**SAOUHSC_02363 (Putative aldehyde dehydrogenase), Staphylococcus aureus**

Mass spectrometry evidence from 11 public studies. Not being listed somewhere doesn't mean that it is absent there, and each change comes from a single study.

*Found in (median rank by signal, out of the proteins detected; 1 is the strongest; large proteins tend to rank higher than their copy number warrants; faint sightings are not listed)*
cultured cells [no. 330 of 1400 (9 studies, middle half 130 to 470)]

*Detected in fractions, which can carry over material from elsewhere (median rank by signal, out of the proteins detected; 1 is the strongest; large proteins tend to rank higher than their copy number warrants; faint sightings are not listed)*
cultured cells, cell surface [no. 230 of 750 (1 study)]

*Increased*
sorafenib-resistant isolate (1st) vs wild type, in Staphylococcus aureus NCTC 8325 cells grown in B medium: 1.8x (n=4)
sorafenib-resistant isolate (2nd) vs wild type, in Staphylococcus aureus NCTC 8325 cells grown in B medium: 1.9x (n=4)
3.13 µM I16 vs DMSO, exponential phase, in Staphylococcus aureus NCTC 8325 cultures in exponential growth phase: 1.7x (n=3)

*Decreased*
A549 cell infection environment vs TSB medium, in ciprofloxacin-sensitive Staphylococcus aureus (strain NCTC 8325 background): 1.9x (n=3)
monensin-resistant mutant 2 vs susceptible parent strain, in Staphylococcus aureus USA300 JE2 strains grown in Mueller-Hinton broth: 2.2x (n=2)
monensin-resistant mutant 4 vs susceptible parent strain, in Staphylococcus aureus USA300 JE2 strains grown in Mueller-Hinton broth: 2.4x (n=2)

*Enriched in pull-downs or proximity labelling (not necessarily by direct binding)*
MpPPyneOX probe pull-down vs DMSO control pull-down, in streptavidin pull-downs of desthiobiotin-clicked proteins from Staphylococcus aureus NCTC 8325 cells: 2.8x (n=3)
iBynePOX probe pull-down vs DMSO control pull-down, in streptavidin pull-downs of desthiobiotin-clicked proteins from Staphylococcus aureus NCTC 8325 cells: 2.7x (n=3)